== SBDS – Uncharacterized protein in Cavia porcellus ==

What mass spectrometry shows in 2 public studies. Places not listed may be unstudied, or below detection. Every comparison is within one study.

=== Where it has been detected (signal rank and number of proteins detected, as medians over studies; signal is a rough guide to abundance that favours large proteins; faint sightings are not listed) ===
- sclera — #1000 of 6100 (1 study)
- choroid — #1100 of 6700 (1 study)
- retina — #1600 of 6600 (1 study)

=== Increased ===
- aortic constriction plus isoproterenol heart failure vs sham control, in left ventricle free wall of guinea pig hearts: 1.4-fold (n=4)